Rattus norvegicus H6pd GDH/6PGL endoplasmic bifunctional protein

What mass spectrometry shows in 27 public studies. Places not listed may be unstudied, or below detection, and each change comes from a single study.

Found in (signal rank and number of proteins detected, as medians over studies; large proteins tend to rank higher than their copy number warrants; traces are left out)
  liver | no. 690 of 3500 (9 studies, middle half 600 to 750)
  primary hepatocytes | no. 780 of 2200 (1 study)
  kidney tubules | no. 1700 of 5900 (1 study)
  cardiomyocyte-neuron co-culture | no. 1200 of 2500 (1 study)
  glomerulus | no. 2100 of 6200 (1 study)
  bone marrow mesenchymal stromal cells | no. 2400 of 7300 (1 study)
  lung | no. 2500 of 7600 (2 studies, 2200 to 2700)
  kidney | no. 2500 of 7300 (3 studies, 1900 to 2500)
  R28 cells | no. 1900 of 4200 (1 study)
  submandibular gland | no. 2900 of 4700 (1 study)
  right atrium | no. 3300 of 5700 (1 study)
  left ventricle | no. 3300 of 5400 (1 study)
  right ventricle | no. 3300 of 5300 (1 study)
  left atrium | no. 3500 of 5600 (1 study)
  cardiomyocytes | no. 3500 of 5500 (1 study)
  neurointermediate lobe of pituitary | no. 4300 of 7800 (1 study)
  heart | no. 4500 of 6700 (1 study)
  heart primordium | no. 5000 of 7200 (1 study)

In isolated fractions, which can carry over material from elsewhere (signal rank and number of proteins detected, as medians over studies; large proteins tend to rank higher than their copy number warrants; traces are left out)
  liver, microsomes | no. 350 of 5400 (1 study)

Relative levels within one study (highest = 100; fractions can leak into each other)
  lung 100, kidney 88, skeletal muscle 62, testis 41
  microvascular fragment spheroids 100, tumor cell spheroids 44, angiotumoroids 41

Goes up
  7-day myotubes vs undifferentiated myoblasts [membrane-enriched fraction of rat L6 myoblast cell line differentiated into myotubes]: 1.7x (n=3)
  dexamethasone vs untreated, both at 24 h [primary liver sinusoidal endothelial cells from male Sprague Dawley rats, cultured on collagen]: 1.5x (n=3)
  dexamethasone plus IL-1β vs IL-1β alone, at 24 h [primary liver sinusoidal endothelial cells from male Sprague Dawley rats, cultured on collagen]: 1.5x (n=3)

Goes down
  angiotumoroid (tumor cells plus microvascular fragments) vs microvascular fragment spheroid [angiotumoroids of primary rat breast tumor cells co-cultured with adipose-derived microvascular fragments in low-attachment culture vs spheroids of rat adipose-derived microvascular fragments grown in low-attachment culture]: 2.4x (n=4)

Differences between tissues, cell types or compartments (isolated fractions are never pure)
  brain vs liver [Rattus norvegicus]: quantified only in liver (n=3)
  kidney vs liver [Rattus norvegicus]: 3.2x lower (n=3)
  testis vs kidney [Rattus norvegicus]: 2.1x lower (n=4)
  testis vs liver [Rattus norvegicus]: 5.2x lower (n=3)